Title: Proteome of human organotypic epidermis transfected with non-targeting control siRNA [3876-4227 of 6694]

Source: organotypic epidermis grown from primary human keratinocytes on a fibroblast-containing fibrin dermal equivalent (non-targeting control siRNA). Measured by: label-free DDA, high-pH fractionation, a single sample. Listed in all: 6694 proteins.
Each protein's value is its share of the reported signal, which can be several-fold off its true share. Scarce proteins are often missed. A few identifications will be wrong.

Rank,Symbol,Accession,Name,Amount (ppm)
3876,RBM27,Q9P2N5,RNA-binding protein 27,9.3
3877,RBBP5,Q15291,Retinoblastoma-binding protein 5,9.3
3878,GSDMD,P57764,Gasdermin-D,9.3
3879,MECR,Q9BV79,"Enoyl-[acyl-carrier-protein] reductase, mitochondrial",9.2
3880,PBRM1,Q86U86,Protein polybromo-1,9.2
3881,NENF,Q9UMX5,Neudesin,9.2
3882,LYAR,Q9NX58,Cell growth-regulating nucleolar protein,9.2
3883,RBP7,Q96R05,Retinoid-binding protein 7,9.2
3884,TMEM63A,O94886,Mechanosensitive cation channel TMEM63A,9.2
3885,KTI12,Q96EK9,Protein KTI12 homolog,9.2
3886,BMP1,P13497,Bone morphogenetic protein 1,9.2
3887,EPHB4,P54760,Ephrin type-B receptor 4,9.2
3888,ZC3H7B,Q9UGR2,Zinc finger CCCH domain-containing protein 7B,9.2
3889,CDC73,Q6P1J9,Parafibromin,9.2
3890,S100A1,P23297,Protein S100-A1,9.2
3891,PISD,Q9UG56,"Phosphatidylserine decarboxylase proenzyme, mitochondrial",9.2
3892,LMBRD1,Q9NUN5,Lysosomal cobalamin transport escort protein LMBD1,9.2
3893,RB1CC1,Q8TDY2,RB1-inducible coiled-coil protein 1,9.2
3894,DDX50,Q9BQ39,ATP-dependent RNA helicase DDX50,9.1
3895,SRGAP2,O75044,SLIT-ROBO Rho GTPase-activating protein 2,9.1
3896,SELENOT,P62341,Thioredoxin reductase-like selenoprotein T,9.1
3897,GPSM1,Q86YR5,G-protein-signaling modulator 1,9.1
3898,CRADD,P78560,Death domain-containing protein CRADD,9.1
3899,ADGRG6,Q86SQ4,Adhesion G-protein coupled receptor G6,9.1
3900,KATNB1,Q9BVA0,Katanin p80 WD40 repeat-containing subunit B1,9.1
3901,EIF1B,O60739,Eukaryotic translation initiation factor 1b,9.1
3902,ASAP3,Q8TDY4,"Arf-GAP with SH3 domain, ANK repeat and PH domain-containing protein 3",9.1
3903,GPR157,Q5UAW9,G-protein coupled receptor 157,9.1
3904,DNAJC8,O75937,DnaJ homolog subfamily C member 8,9.1
3905,TRIM56,Q9BRZ2,E3 ubiquitin-protein ligase TRIM56,9.1
3906,ERBB3,P21860,Receptor tyrosine-protein kinase erbB-3,9.1
3907,ARAP3,Q8WWN8,"Arf-GAP with Rho-GAP domain, ANK repeat and PH domain-containing protein 3",9.1
3908,RAB31,Q13636,Ras-related protein Rab-31,9
3909,USP46,P62068,Ubiquitin carboxyl-terminal hydrolase 46,9
3910,NOTCH3,Q9UM47,Neurogenic locus notch homolog protein 3,9
3911,XPR1,Q9UBH6,Solute carrier family 53 member 1,9
3912,APOBEC3B,Q9UH17,DNA dC->dU-editing enzyme APOBEC-3B,9
3913,TRIP13,Q15645,Pachytene checkpoint protein 2 homolog,9
3914,FBXO38,Q6PIJ6,F-box only protein 38,9
3915,MRPL47,Q9HD33,Large ribosomal subunit protein uL29m,9
3916,XRCC1,P18887,DNA repair protein XRCC1,9
3917,PTPRE,P23469,Receptor-type tyrosine-protein phosphatase epsilon,9
3918,RIDA,P52758,2-iminobutanoate/2-iminopropanoate deaminase,9
3919,FAM83F,Q8NEG4,Protein FAM83F,9
3920,SIPA1L1,O43166,Signal-induced proliferation-associated 1-like protein 1,9
3921,NDUFB7,P17568,NADH dehydrogenase [ubiquinone] 1 beta subcomplex subunit 7,8.9
3922,PCBD2,Q9H0N5,Pterin-4-alpha-carbinolamine dehydratase 2,8.9
3923,PRPF3,O43395,U4/U6 small nuclear ribonucleoprotein Prp3,8.9
3924,IFI30,P13284,Gamma-interferon-inducible lysosomal thiol reductase,8.9
3925,FXN,Q16595,"Frataxin, mitochondrial",8.9
3926,RCOR1,Q9UKL0,REST corepressor 1,8.9
3927,MESD,Q14696,LRP chaperone MESD,8.9
3928,ESRP2,Q9H6T0,Epithelial splicing regulatory protein 2,8.9
3929,MCL1,Q07820,Induced myeloid leukemia cell differentiation protein Mcl-1,8.9
3930,CCDC186,Q7Z3E2,Coiled-coil domain-containing protein 186,8.9
3931,AKT1S1,Q96B36,Proline-rich AKT1 substrate 1,8.9
3932,TBC1D5,Q92609,TBC1 domain family member 5,8.9
3933,TRAPPC5,Q8IUR0,Trafficking protein particle complex subunit 5,8.9
3934,Pcbd1,P61459,Pterin-4-alpha-carbinolamine dehydratase,8.9
3935,WDR18,Q9BV38,WD repeat-containing protein 18,8.9
3936,ZNF638,Q14966,Zinc finger protein 638,8.8
3937,LSR,Q86X29,Lipolysis-stimulated lipoprotein receptor,8.8
3938,NOTCH2,Q04721,Neurogenic locus notch homolog protein 2,8.8
3939,BORCS5,Q969J3,BLOC-1-related complex subunit 5,8.8
3940,C3orf38,Q5JPI3,Uncharacterized protein C3orf38,8.8
3941,RTN4IP1,Q8WWV3,"NAD(P)H oxidoreductase RTN4IP1, mitochondrial",8.8
3942,CCDC93,Q567U6,Coiled-coil domain-containing protein 93,8.8
3943,PSMG3,Q9BT73,Proteasome assembly chaperone 3,8.8
3944,UBR2,Q8IWV8,E3 ubiquitin-protein ligase UBR2,8.8
3945,HSPA13,P48723,Heat shock 70 kDa protein 13,8.8
3946,ATXN2L,Q8WWM7,Ataxin-2-like protein,8.8
3947,RALGAPA1,Q6GYQ0,Ral GTPase-activating protein subunit alpha-1,8.8
3948,IFIT5,Q13325,Interferon-induced protein with tetratricopeptide repeats 5,8.8
3949,BRAP,Q7Z569,BRCA1-associated protein,8.8
3950,TMEM132A,Q24JP5,Transmembrane protein 132A,8.8
3951,DPP8,Q6V1X1,Dipeptidyl peptidase 8,8.8
3952,EMC3,Q9P0I2,ER membrane protein complex subunit 3,8.8
3953,PLA2G4A,P47712,Cytosolic phospholipase A2,8.8
3954,SYNGR2,O43760,Synaptogyrin-2,8.7
3955,EPB41L5,Q9HCM4,Band 4.1-like protein 5,8.7
3956,TIAM1,Q13009,Rho guanine nucleotide exchange factor TIAM1,8.7
3957,cyfip1,F1QE65,,8.7
3958,TRAPPC14,Q8WVR3,Trafficking protein particle complex subunit 14,8.7
3959,F8A1,P23610,40-kDa huntingtin-associated protein,8.7
3960,MRPL22,Q9NWU5,Large ribosomal subunit protein uL22m,8.7
3961,SOS1,Q07889,Son of sevenless homolog 1,8.7
3962,EXD2,Q9NVH0,Exonuclease 3'-5' domain-containing protein 2,8.7
3963,B3GLCT,Q6Y288,"Beta-1,3-glucosyltransferase",8.7
3964,PLIN2,Q99541,Perilipin-2,8.7
3965,TIMM9,Q9Y5J7,Mitochondrial import inner membrane translocase subunit Tim9,8.7
3966,NELFA,Q9H3P2,Negative elongation factor A,8.7
3967,TMF1,P82094,TATA element modulatory factor,8.7
3968,MRPL24,Q96A35,Large ribosomal subunit protein uL24m,8.7
3969,NAT1,P18440,Arylamine N-acetyltransferase 1,8.6
3970,HERC1,Q15751,Probable E3 ubiquitin-protein ligase HERC1,8.6
3971,NUDT16,Q96DE0,U8 snoRNA-decapping enzyme,8.6
3972,GADD45GIP1,Q8TAE8,Large ribosomal subunit protein mL64,8.6
3973,SLC27A6,Q9Y2P4,Long-chain fatty acid transport protein 6,8.6
3974,SLC33A1,O00400,Acetyl-coenzyme A transporter 1,8.6
3975,MIA3,Q5JRA6,Transport and Golgi organization protein 1 homolog,8.6
3976,AKAP9,Q99996,A-kinase anchor protein 9,8.6
3977,SYNRG,Q9UMZ2,Synergin gamma,8.6
3978,SPECC1L,Q69YQ0,Cytospin-A,8.6
3979,PPP1R3D,O95685,Protein phosphatase 1 regulatory subunit 3D,8.6
3980,BAX,Q07812,Apoptosis regulator BAX,8.6
3981,SLC12A4,Q9UP95,Solute carrier family 12 member 4,8.6
3982,TMPRSS11D,O60235,Transmembrane protease serine 11D,8.6
3983,SPG7,Q9UQ90,Mitochondrial inner membrane m-AAA protease component paraplegin,8.6
3984,LGMN,Q99538,Legumain,8.5
3985,TBC1D10B,Q4KMP7,TBC1 domain family member 10B,8.5
3986,TRIM47,Q96LD4,E3 ubiquitin-protein ligase TRIM47,8.5
3987,POM121C/POM121B,A8CG34,Nuclear envelope pore membrane protein POM 121C,8.5
3988,THOC1,Q96FV9,THO complex subunit 1,8.5
3989,STAT5B,P51692,Signal transducer and activator of transcription 5B,8.5
3990,MRPL57,Q9BQC6,Large ribosomal subunit protein mL63,8.5
3991,PPP1R10,Q96QC0,Serine/threonine-protein phosphatase 1 regulatory subunit 10,8.5
3992,CHMP4B,Q9H444,Charged multivesicular body protein 4b,8.5
3993,OSBPL5,Q9H0X9,Oxysterol-binding protein-related protein 5,8.5
3994,MAN1A1,P33908,"Mannosyl-oligosaccharide 1,2-alpha-mannosidase IA",8.5
3995,MMP28,Q9H239,Matrix metalloproteinase-28,8.4
3996,SMG7,Q92540,Nonsense-mediated mRNA decay factor SMG7,8.4
3997,FHL1,Q13642,Four and a half LIM domains protein 1,8.4
3998,INTS15,Q96N11,Integrator complex subunit 15,8.4
3999,TMEM70,Q9BUB7,"Transmembrane protein 70, mitochondrial",8.4
4000,WRNIP1,Q96S55,ATPase WRNIP1,8.4
4001,CAMSAP2,Q08AD1,Calmodulin-regulated spectrin-associated protein 2,8.4
4002,KHNYN,O15037,Protein KHNYN,8.4
4003,ICMT,O60725,Protein-S-isoprenylcysteine O-methyltransferase,8.4
4004,TMEM245,Q9H330,Transmembrane protein 245,8.4
4005,LPGAT1,Q92604,Acyl-CoA:lysophosphatidylglycerol acyltransferase 1,8.4
4006,FEN1,P39748,Flap endonuclease 1,8.4
4007,BCL2L1,Q07817,Bcl-2-like protein 1,8.4
4008,RBPMS,Q93062,RNA-binding protein with multiple splicing,8.4
4009,HMCES,Q96FZ2,Abasic site processing protein HMCES,8.4
4010,VMA12,Q8N511,Vacuolar ATPase assembly protein VMA12,8.4
4011,NDUFB4,O95168,NADH dehydrogenase [ubiquinone] 1 beta subcomplex subunit 4,8.3
4012,SFXN4,Q6P4A7,Sideroflexin-4,8.3
4013,TUBGCP3,Q96CW5,Gamma-tubulin complex component 3,8.3
4014,GOLGA7,Q7Z5G4,Golgin subfamily A member 7,8.3
4015,ERGIC3,Q9Y282,Endoplasmic reticulum-Golgi intermediate compartment protein 3,8.3
4016,GABARAP,O95166,Gamma-aminobutyric acid receptor-associated protein,8.3
4017,COMMD5,Q9GZQ3,COMM domain-containing protein 5,8.3
4018,TRIM21,P19474,E3 ubiquitin-protein ligase TRIM21,8.3
4019,NT5DC3,Q86UY8,5'-nucleotidase domain-containing protein 3,8.3
4020,KCTD9,Q7L273,BTB/POZ domain-containing protein KCTD9,8.3
4021,ndufs1,F1RDA6,,8.3
4022,C19orf25,Q9UFG5,UPF0449 protein C19orf25,8.3
4023,PCSK5,Q92824,Proprotein convertase subtilisin/kexin type 5,8.3
4024,TLR3,O15455,Toll-like receptor 3,8.3
4025,POLR1A,O95602,DNA-directed RNA polymerase I subunit RPA1,8.3
4026,OTUD7B,Q6GQQ9,OTU domain-containing protein 7B,8.3
4027,TMEM30A,Q9NV96,Cell cycle control protein 50A,8.2
4028,SF3B4,Q15427,Splicing factor 3B subunit 4,8.2
4029,VMA22,Q96NT0,Vacuolar ATPase assembly protein VMA22,8.2
4030,POLR2G,P62487,DNA-directed RNA polymerase II subunit RPB7,8.2
4031,MLYCD,O95822,"Malonyl-CoA decarboxylase, mitochondrial",8.2
4032,GLE1,Q53GS7,mRNA export factor GLE1,8.2
4033,RAB34,Q9BZG1,Ras-related protein Rab-34,8.2
4034,TMEM45A,Q9NWC5,Transmembrane protein 45A,8.2
4035,MRPL15,Q9P015,Large ribosomal subunit protein uL15m,8.2
4036,MAN2B2,Q9Y2E5,Epididymis-specific alpha-mannosidase,8.1
4037,FILIP1L,Q4L180,Filamin A-interacting protein 1-like,8.1
4038,NOLC1,Q14978,Nucleolar and coiled-body phosphoprotein 1,8.1
4039,ATP8,X5BPV5,ATP synthase protein 8,8.1
4040,DDX20,Q9UHI6,Probable ATP-dependent RNA helicase DDX20,8.1
4041,EXOSC7,Q15024,Exosome complex component RRP42,8.1
4042,MFSD8,Q8NHS3,Major facilitator superfamily domain-containing protein 8,8.1
4043,ABTB3,A6QL63,Ankyrin repeat- and BTB/POZ domain-containing protein 3,8.1
4044,UNC119B,A6NIH7,Protein unc-119 homolog B,8.1
4045,SLC25A17,O43808,Peroxisomal membrane protein PMP34,8.1
4046,PLCH2,O75038,"1-phosphatidylinositol 4,5-bisphosphate phosphodiesterase eta-2",8.1
4047,PIK3R1,P27986,Phosphatidylinositol 3-kinase regulatory subunit alpha,8.1
4048,G1SFY9,G1SFY9,,8.1
4049,MOSPD2,Q8NHP6,Motile sperm domain-containing protein 2,8.1
4050,DOLK,Q9UPQ8,Dolichol kinase,8.1
4051,CSTF2,P33240,Cleavage stimulation factor subunit 2,8.1
4052,DCAF7,P61962,DDB1- and CUL4-associated factor 7,8.1
4053,ZSWIM8,A7E2V4,Zinc finger SWIM domain-containing protein 8,8
4054,KLC4,Q9NSK0,Kinesin light chain 4,8
4055,ABHD6,Q9BV23,Monoacylglycerol lipase ABHD6,8
4056,ARPIN,Q7Z6K5,Arpin,8
4057,SRA1,Q9HD15,Steroid receptor RNA activator 1,8
4058,RBM34,P42696,RNA-binding protein 34,8
4059,ANAPC2,Q9UJX6,Anaphase-promoting complex subunit 2,8
4060,TCP11L1,Q9NUJ3,T-complex protein 11-like protein 1,8
4061,NAA30,Q147X3,N-alpha-acetyltransferase 30,7.9
4062,CASP7,P55210,Caspase-7,7.9
4063,MRPS33,Q9Y291,Small ribosomal subunit protein mS33,7.9
4064,TRIM38,O00635,E3 ubiquitin-protein ligase TRIM38,7.9
4065,DIDO1,Q9BTC0,Death-inducer obliterator 1,7.9
4066,SART1,O43290,U4/U6.U5 tri-snRNP-associated protein 1,7.9
4067,ATG13,A5A6N3,Autophagy-related protein 13,7.9
4068,RPS6KA4,O75676,Ribosomal protein S6 kinase alpha-4,7.9
4069,EMC8,O43402,ER membrane protein complex subunit 8,7.9
4070,KATNA1,O75449,Katanin p60 ATPase-containing subunit A1,7.9
4071,USP30,Q70CQ3,Ubiquitin carboxyl-terminal hydrolase 30,7.9
4072,TRIOBP,Q9H2D6,TRIO and F-actin-binding protein,7.9
4073,MAD1L1,Q9Y6D9,Mitotic spindle assembly checkpoint protein MAD1,7.9
4074,CGN,Q9P2M7,Cingulin,7.8
4075,C1M2S7,C1M2S7,,7.8
4076,CRBN,Q96SW2,Protein cereblon,7.8
4077,GPAT3,Q53EU6,Glycerol-3-phosphate acyltransferase 3,7.8
4078,ZC3H4,Q9UPT8,Zinc finger CCCH domain-containing protein 4,7.8
4079,ACBD5,Q5T8D3,Acyl-CoA-binding domain-containing protein 5,7.7
4080,NUDT15,Q9NV35,Nucleotide triphosphate diphosphatase NUDT15,7.7
4081,POLR2L,P62875,"DNA-directed RNA polymerases I, II, and III subunit RPABC5",7.7
4082,NOL11,Q9H8H0,Nucleolar protein 11,7.7
4083,PLEKHF1,Q96S99,Pleckstrin homology domain-containing family F member 1,7.7
4084,VILL,O15195,Villin-like protein,7.7
4085,STAG1,Q8WVM7,Cohesin subunit SA-1,7.7
4086,MBD1,Q9UIS9,Methyl-CpG-binding domain protein 1,7.7
4087,TENM2,Q9NT68,Teneurin-2,7.7
4088,SNRPB2,P08579,U2 small nuclear ribonucleoprotein B'',7.7
4089,XXYLT1,Q8NBI6,Xyloside xylosyltransferase 1,7.7
4090,CRYZL1,O95825,Quinone oxidoreductase-like protein 1,7.7
4091,TRPT1,Q86TN4,tRNA 2'-phosphotransferase 1,7.7
4092,IRF2BP1,Q8IU81,Interferon regulatory factor 2-binding protein 1,7.7
4093,ROBO1,Q9Y6N7,Roundabout homolog 1,7.7
4094,HACL1,Q9UJ83,2-hydroxyacyl-CoA lyase 1,7.7
4095,FGFBP1,Q14512,Fibroblast growth factor-binding protein 1,7.7
4096,MAP2K7,O14733,Dual specificity mitogen-activated protein kinase kinase 7,7.6
4097,ECSIT,Q9BQ95,"Evolutionarily conserved signaling intermediate in Toll pathway, mitochondrial",7.6
4098,EPN2,O95208,Epsin-2,7.6
4099,VMA21,Q3ZAQ7,Vacuolar ATPase assembly integral membrane protein VMA21,7.6
4100,CACUL1,Q86Y37,CDK2-associated and cullin domain-containing protein 1,7.6
4101,TDRD7,Q8NHU6,Tudor domain-containing protein 7,7.6
4102,A0A087ZYS0,A0A087ZYS0,,7.6
4103,OXR1,Q8N573,Oxidation resistance protein 1,7.6
4104,IRF3,Q14653,Interferon regulatory factor 3,7.6
4105,ERCC3,P19447,General transcription and DNA repair factor IIH helicase/translocase subunit XPB,7.6
4106,COQ9,O75208,"Ubiquinone biosynthesis protein COQ9, mitochondrial",7.6
4107,SMG8,Q8ND04,Nonsense-mediated mRNA decay factor SMG8,7.6
4108,TMEM87B,Q96K49,Transmembrane protein 87B,7.6
4109,ADISSP,Q9GZN8,Adipose-secreted signaling protein,7.5
4110,CHM,P24386,Rab proteins geranylgeranyltransferase component A 1,7.5
4111,ZER1,Q7Z7L7,Protein zer-1 homolog,7.5
4112,ERC1,Q8IUD2,ELKS/Rab6-interacting/CAST family member 1,7.5
4113,DNASE2,O00115,Deoxyribonuclease-2-alpha,7.5
4114,TRIP4,Q15650,Activating signal cointegrator 1,7.5
4115,CDK2AP1,O14519,Cyclin-dependent kinase 2-associated protein 1,7.5
4116,HIKESHI,Q53FT3,Protein Hikeshi,7.5
4117,SCAMP2,O15127,Secretory carrier-associated membrane protein 2,7.5
4118,PLSCR3,Q9NRY6,Phospholipid scramblase 3,7.5
4119,PHF14,O94880,PHD finger protein 14,7.5
4120,BCL11B,Q9C0K0,B-cell lymphoma/leukemia 11B,7.5
4121,RPAP1,Q9BWH6,RNA polymerase II-associated protein 1,7.5
4122,PARG,Q86W56,Poly(ADP-ribose) glycohydrolase,7.5
4123,PLA2G7,Q13093,Platelet-activating factor acetylhydrolase,7.5
4124,DUT,P33316,"Deoxyuridine 5'-triphosphate nucleotidohydrolase, mitochondrial",7.4
4125,MED4,Q9NPJ6,Mediator of RNA polymerase II transcription subunit 4,7.4
4126,KLC2,Q9H0B6,Kinesin light chain 2,7.4
4127,TPRG1,Q6ZUI0,Tumor protein p63-regulated gene 1 protein,7.4
4128,UTP25,Q68CQ4,U3 small nucleolar RNA-associated protein 25 homolog,7.4
4129,ARHGAP8,P85298,Rho GTPase-activating protein 8,7.4
4130,ACAD8,Q9UKU7,"Isobutyryl-CoA dehydrogenase, mitochondrial",7.4
4131,PTGS1,P23219,Prostaglandin G/H synthase 1,7.4
4132,TRAM1,Q15629,Translocating chain-associated membrane protein 1,7.4
4133,PIGN,O95427,GPI ethanolamine phosphate transferase 1,7.4
4134,TMEM154,Q6P9G4,Transmembrane protein 154,7.4
4135,MTMR9,Q96QG7,Myotubularin-related protein 9,7.4
4136,RABEP2,Q9H5N1,Rab GTPase-binding effector protein 2,7.4
4137,TAOK3,Q9H2K8,Serine/threonine-protein kinase TAO3,7.4
4138,EXOG,Q9Y2C4,"Nuclease EXOG, mitochondrial",7.4
4139,TIMM29,Q9BSF4,Mitochondrial import inner membrane translocase subunit Tim29,7.4
4140,RBM15,Q96T37,RNA-binding protein 15,7.4
4141,ATP13A4,Q4VNC1,Probable cation-transporting ATPase 13A4,7.4
4142,CALCOCO2,Q13137,Calcium-binding and coiled-coil domain-containing protein 2,7.4
4143,MGRN1,O60291,E3 ubiquitin-protein ligase MGRN1,7.4
4144,STIM2,Q9P246,Stromal interaction molecule 2,7.4
4145,SRPK2,P78362,SRSF protein kinase 2,7.4
4146,NMNAT1,Q9HAN9,Nicotinamide/nicotinic acid mononucleotide adenylyltransferase 1,7.4
4147,rps6ka1,F1RAV5,Ribosomal protein S6 kinase,7.4
4148,FBXW11,Q9UKB1,F-box/WD repeat-containing protein 11,7.3
4149,SH2D3A,Q9BRG2,SH2 domain-containing protein 3A,7.3
4150,MXRA5,Q9NR99,Matrix-remodeling-associated protein 5,7.3
4151,CALCOCO1,Q9P1Z2,Calcium-binding and coiled-coil domain-containing protein 1,7.3
4152,DNAJC9,Q8WXX5,DnaJ homolog subfamily C member 9,7.3
4153,PTPRZ1,P23471,Receptor-type tyrosine-protein phosphatase zeta,7.3
4154,SLC27A1,Q6PCB7,Long-chain fatty acid transport protein 1,7.3
4155,HTATSF1,O43719,17S U2 SnRNP complex component HTATSF1,7.3
4156,RAB4A,P20338,Ras-related protein Rab-4A,7.3
4157,MCM6,Q14566,DNA replication licensing factor MCM6,7.3
4158,GPAT4,Q86UL3,Glycerol-3-phosphate acyltransferase 4,7.3
4159,KLHL24,Q6TFL4,Kelch-like protein 24,7.3
4160,FADS2,O95864,Acyl-CoA 6-desaturase,7.3
4161,CNNM4,Q6P4Q7,Metal transporter CNNM4,7.3
4162,HOMER1,Q86YM7,Homer protein homolog 1,7.2
4163,VWF,P04275,von Willebrand factor,7.2
4164,TTC27,Q6P3X3,Tetratricopeptide repeat protein 27,7.2
4165,TXNDC15,Q96J42,Thioredoxin domain-containing protein 15,7.2
4166,RNF20,Q5VTR2,E3 ubiquitin-protein ligase BRE1A,7.2
4167,TOR3A,Q9H497,Torsin-3A,7.2
4168,MYL6B,P14649,Myosin light chain 6B,7.2
4169,DCAKD,Q8WVC6,Dephospho-CoA kinase domain-containing protein,7.2
4170,Q6ZNF7,Q6ZNF7,"cDNA FLJ16146 fis, clone BRAMY2040159, highly similar to Homo sapiens MRIP-1 mRNA",7.2
4171,HSP90AB4P,Q58FF6,Putative heat shock protein HSP 90-beta 4,7.2
4172,MMAA,Q8IVH4,"Methylmalonic aciduria type A protein, mitochondrial",7.2
4173,SOWAHB,A6NEL2,Ankyrin repeat domain-containing protein SOWAHB,7.2
4174,MCM4,P33991,DNA replication licensing factor MCM4,7.2
4175,PAK4,O96013,Serine/threonine-protein kinase PAK 4,7.2
4176,INTS10,Q9NVR2,Integrator complex subunit 10,7.2
4177,STXBP6,Q8NFX7,Syntaxin-binding protein 6,7.2
4178,NMRAL1,Q9HBL8,NmrA-like family domain-containing protein 1,7.2
4179,SLC9A9,Q8IVB4,Sodium/hydrogen exchanger 9,7.1
4180,TANGO2,Q6ICL3,Transport and Golgi organization protein 2 homolog,7.1
4181,UBE2J1,Q9Y385,Ubiquitin-conjugating enzyme E2 J1,7.1
4182,GSTM2,P28161,Glutathione S-transferase Mu 2,7.1
4183,ARIH2,O95376,E3 ubiquitin-protein ligase ARIH2,7.1
4184,TOMM40L,Q969M1,Mitochondrial import receptor subunit TOM40B,7.1
4185,METTL3,Q86U44,N(6)-adenosine-methyltransferase catalytic subunit METTL3,7.1
4186,MCM5,P33992,DNA replication licensing factor MCM5,7.1
4187,SCCPDH,Q8NBX0,Saccharopine dehydrogenase-like oxidoreductase,7.1
4188,CALHM5,Q8N5C1,Calcium homeostasis modulator protein 5,7.1
4189,CCDC25,Q86WR0,Coiled-coil domain-containing protein 25,7.1
4190,TRMT6,Q9UJA5,tRNA (adenine(58)-N(1))-methyltransferase non-catalytic subunit TRM6,7.1
4191,BORCS6,Q96GS4,BLOC-1-related complex subunit 6,7.1
4192,WDR6,Q9NNW5,tRNA (34-2'-O)-methyltransferase regulator WDR6,7.1
4193,ARFRP1,Q13795,ADP-ribosylation factor-related protein 1,7.1
4194,FARP1,Q9Y4F1,"FERM, ARHGEF and pleckstrin domain-containing protein 1",7
4195,MCM2,P49736,DNA replication licensing factor MCM2,7
4196,ARHGEF4,Q9NR80,Rho guanine nucleotide exchange factor 4,7
4197,PRSS23,O95084,Serine protease 23,7
4198,SELENBP1,Q13228,Methanethiol oxidase,7
4199,TMEM260,Q9NX78,Protein O-mannosyl-transferase TMEM260,7
4200,SOAT1,P35610,Sterol O-acyltransferase 1,7
4201,KCTD5,Q9NXV2,BTB/POZ domain-containing protein KCTD5,7
4202,SYTL4,Q96C24,Synaptotagmin-like protein 4,7
4203,USP38,Q8NB14,Ubiquitin carboxyl-terminal hydrolase 38,7
4204,TP63,Q9H3D4,Tumor protein 63,7
4205,spna2,F1R446,,7
4206,MELTF,P08582,Melanotransferrin,7
4207,GCC1,Q96CN9,GRIP and coiled-coil domain-containing protein 1,7
4208,HTRA1,Q92743,Serine protease HTRA1,7
4209,ABHD12B,Q7Z5M8,Protein ABHD12B,7
4210,USP34,Q70CQ2,Ubiquitin carboxyl-terminal hydrolase 34,7
4211,MMP14,P50281,Matrix metalloproteinase-14,7
4212,RBFOX2,O43251,RNA binding protein fox-1 homolog 2,7
4213,GPN1,Q9HCN4,GPN-loop GTPase 1,7
4214,CHCHD6,Q9BRQ6,MICOS complex subunit MIC25,6.9
4215,PNPLA8,Q9NP80,Calcium-independent phospholipase A2-gamma,6.9
4216,PPIE,Q9UNP9,Peptidyl-prolyl cis-trans isomerase E,6.9
4217,KLHL21,Q9UJP4,Kelch-like protein 21,6.9
4218,ALG3,Q92685,"Dol-P-Man:Man(5)GlcNAc(2)-PP-Dol alpha-1,3-mannosyltransferase",6.9
4219,SLC49A4,Q96SL1,Solute carrier family 49 member 4,6.9
4220,TTC38,Q5R3I4,Tetratricopeptide repeat protein 38,6.9
4221,GPR89A/GPR89B,B7ZAQ6,Golgi pH regulator A,6.9
4222,ZNF330,Q9Y3S2,Zinc finger protein 330,6.9
4223,YRDC,Q86U90,Threonylcarbamoyl-AMP synthase,6.9
4224,STX16,O14662,Syntaxin-16,6.9
4225,BCAR1,P56945,Breast cancer anti-estrogen resistance protein 1,6.9
4226,NUDT4,Q9NZJ9,Diphosphoinositol polyphosphate phosphohydrolase 2,6.9
4227,ANAPC4,Q9UJX5,Anaphase-promoting complex subunit 4,6.9